Ugt1a6 (UDP-glucuronosyltransferase 1A6) in Rattus norvegicus

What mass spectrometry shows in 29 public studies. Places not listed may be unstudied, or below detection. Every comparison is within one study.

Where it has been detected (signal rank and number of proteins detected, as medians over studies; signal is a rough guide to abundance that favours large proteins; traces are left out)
- colon	rank 380 of 1800 (1 study)
- primary hepatocytes	rank 460 of 2200 (1 study)
- kidney tubules	rank 810 of 5900 (1 study)
- kidney	rank 720 of 4000 (6 studies, 490 to 1100)
- glomerulus	rank 1300 of 6200 (1 study)
- liver	rank 1100 of 3300 (11 studies, middle half 590 to 1300)
- INS-1E cells	rank 940 of 2500 (1 study)
- NR8383 macrophages	rank 720 of 1300 (1 study)
- NR8383 cells	rank 1300 of 3700 (2 studies, 860 to 1800)
- testis	rank 1200 of 3000 (4 studies, 610 to 1700)
- spleen	rank 1400 of 2600 (1 study)
- lung	rank 2000 of 5100 (3 studies, 1200 to 2300)
- astrocytes	rank 1800 of 3700 (1 study)
- bone marrow mesenchymal stromal cells	rank 2700 of 7300 (1 study)
- cardiomyocyte-neuron co-culture	rank 1700 of 2500 (1 study)
- submandibular gland	rank 2600 of 4700 (1 study)
- spinal cord	rank 3500 of 7100 (1 study)
- cortical neurons	rank 3000 of 4700 (1 study)

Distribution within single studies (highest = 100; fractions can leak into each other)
- liver 100, kidney 47, testis 27, lung 7, down to spleen 5
- kidney 100, testis 25, lung 18, skeletal muscle 15
- microvascular fragment spheroids 100, tumor cell spheroids 57, angiotumoroids 50

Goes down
- angiotumoroid (tumor cells plus microvascular fragments) vs microvascular fragment spheroid, in angiotumoroids of primary rat breast tumor cells co-cultured with adipose-derived microvascular fragments in low-attachment culture vs spheroids of rat adipose-derived microvascular fragments grown in low-attachment culture: 1.9x (n=4)
- TNBS-induced ulcerative colitis vs untreated control, in colon tissue of rats: 2.2x (n=3)

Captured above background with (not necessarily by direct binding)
- UV crosslinking vs no UV, after pacSph labelling, in streptavidin pull-downs of pacSph-labelled sphingolipid-protein complexes from Sgpl1-knockout rat Ins1E cells: 4.2x (n=4, technical repeats)

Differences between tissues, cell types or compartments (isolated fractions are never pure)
- brain vs liver, in Rattus norvegicus: quantified only in liver (n=3)
- kidney vs lung, in Rattus norvegicus: 6.7x higher (n=8, technical repeats)
- tubules vs glomeruli, after ex vivo perifusion, in Rattus norvegicus: 2.5x higher (n=3)
- liver vs brain, in Rattus norvegicus: 11x higher (n=8, technical repeats)
- lung vs kidney, in Rattus norvegicus: 5.9x lower (n=4)
- leg muscle vs kidney, in Rattus norvegicus: 6.3x lower (n=4)
- testis vs liver, both fresh frozen, in Rattus norvegicus: 1.7x higher (n=4)
- testis vs kidney, in Rattus norvegicus: 3.7x lower (n=4)
- testis vs liver, in Rattus norvegicus: 1.7x lower (n=3)